## Alpk3 – Alpha-kinase 3 in Rattus norvegicus [D3ZH28]

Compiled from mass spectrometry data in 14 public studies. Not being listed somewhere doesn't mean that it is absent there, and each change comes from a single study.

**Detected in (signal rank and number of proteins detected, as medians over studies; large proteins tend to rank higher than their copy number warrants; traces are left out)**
- left atrium; #1400 of 5600 (1 study)
- right atrium; #1500 of 5700 (1 study)
- skeletal muscle; #1200 of 3400 (1 study)
- primitive heart tube; #1800 of 7100 (1 study)
- left ventricle; #1700 of 5400 (1 study)
- plantaris muscle; #770 of 1100 (1 study)
- right ventricle; #1700 of 5300 (1 study)
- cardiomyocytes; #1900 of 5500 (1 study)
- heart; #2100 of 4600 (5 studies, 590 to 3000)
- heart left ventricle; #2000 of 3600 (2 studies, 1400 to 2600)
- atrial cardiomyocytes; #3000 of 4400 (1 study)

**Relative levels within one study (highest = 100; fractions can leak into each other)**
- skeletal muscle 100

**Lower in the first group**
- Tbx18 transduction vs GFP transduction — neonatal rat ventricular myocytes in culture — 1.8x (n=5)

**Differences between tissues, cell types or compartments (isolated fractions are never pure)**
- leg muscle vs kidney — Rattus norvegicus — quantified only in leg muscle (n=4)